== PSMB4 (Proteasome subunit beta type-4), Bos taurus [Q3T108] ==

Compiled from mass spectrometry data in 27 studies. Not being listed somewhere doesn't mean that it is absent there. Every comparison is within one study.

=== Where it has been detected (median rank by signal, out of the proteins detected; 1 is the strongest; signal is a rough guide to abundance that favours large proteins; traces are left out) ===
submandibular gland	rank 190 of 3100 (1 study)
liver	rank 200 of 720 (1 study)
granulosa cells	rank 510 of 4100 (1 study)
myoblasts	rank 620 of 4800 (1 study)
cumulus cells	rank 470 of 2100 (1 study)
sperm	rank 470 of 1700 (3 studies, 470 to 580)
MDBK cells	rank 640 of 3100 (1 study)
MDBK cells (Bos taurus with Caprine alphaherpesvirus 1)	rank 650 of 3100 (1 study)
rumen wall	rank 300 of 560 (1 study)
longissimus thoracis muscle	rank 320 of 600 (1 study)
8-12 cell embryo	rank 580 of 1600 (1 study)
kidney	rank 1100 of 5200 (1 study)
anterior pituitary	rank 1000 of 3800 (1 study)
rumen epithelium	rank 930 of 3000 (1 study)
corpus luteum	rank 720 of 1700 (1 study)
milk somatic cells	rank 680 of 1500 (1 study)
testis	rank 1200 of 4400 (1 study)
peripheral blood lymphocytes	rank 810 of 1900 (1 study)
4-6 cell embryo	rank 820 of 1600 (1 study)
skeletal muscle	rank 640 of 940 (1 study)
blastocyst	rank 1000 of 2200 (2 studies, 720 to 1400)
embryo	rank 1000 of 1700 (1 study)
arcuate nucleus	rank 1900 of 4300 (1 study)

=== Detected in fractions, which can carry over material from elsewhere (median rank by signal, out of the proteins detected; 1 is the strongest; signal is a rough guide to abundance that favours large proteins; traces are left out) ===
oviduct, decellularized extracellular matrix	rank 420 of 2500 (1 study)
ovarian medulla, decellularized extracellular matrix	rank 460 of 2200 (1 study)
lens cortex, insoluble fraction	rank 350 of 1200 (1 study)
endometrium, decellularized extracellular matrix	rank 450 of 1900 (1 study)
seminal plasma, extracellular vesicles	rank 500 of 1800 (1 study)
uterine fluid, extracellular vesicles	rank 610 of 2100 (1 study)

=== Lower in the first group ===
small extracellular vesicles isolated by ultracentrifugation from foetal bovine serum | heat inactivation after EV depletion vs no heat inactivation | 3.7× (n=3)
small extracellular vesicles isolated by ultracentrifugation from foetal bovine serum | heat inactivation after EV depletion vs heat inactivation before EV depletion | 2.4× (n=3)

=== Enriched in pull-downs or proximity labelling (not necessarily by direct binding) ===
immunoprecipitates from bovine testis | anti-PA200 pull-down vs OX8 control antibody pull-down | 47× (n=4)
immunoprecipitates from bovine testis | MCP21 (anti-alpha2) pull-down vs OX8 control antibody pull-down | 230× (n=4)
immunoprecipitates from bovine testis | anti-alpha4s pull-down vs OX8 control antibody pull-down | 100× (n=4)

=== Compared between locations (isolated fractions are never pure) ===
insoluble fraction of lens cortex fiber cells from bovine lenses | outer cortex region 1 vs outer cortex region 2 | 2.1× lower (n=4)
soluble fraction of lens cortex fiber cells from bovine lenses | outer cortex region 1 vs outer cortex region 2 | 1.6× lower (n=4)
insoluble fraction of lens cortex fiber cells from bovine lenses | outer cortex region 2 vs inner cortex | 1.7× lower (n=4)